PRPF3 (U4/U6 small nuclear ribonucleoprotein Prp3), Bos taurus

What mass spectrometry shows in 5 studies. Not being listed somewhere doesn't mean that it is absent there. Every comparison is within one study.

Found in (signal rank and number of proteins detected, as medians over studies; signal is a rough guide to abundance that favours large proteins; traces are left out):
MDBK cells — rank 680 of 3100 (1 study)
MDBK cells (Bos taurus with Caprine alphaherpesvirus 1) — rank 830 of 3100 (1 study)
anterior pituitary — rank 2400 of 3800 (1 study)
myoblasts — rank 2700 of 4800 (1 study)
testis — rank 2600 of 4400 (1 study)
arcuate nucleus — rank 2900 of 4300 (1 study)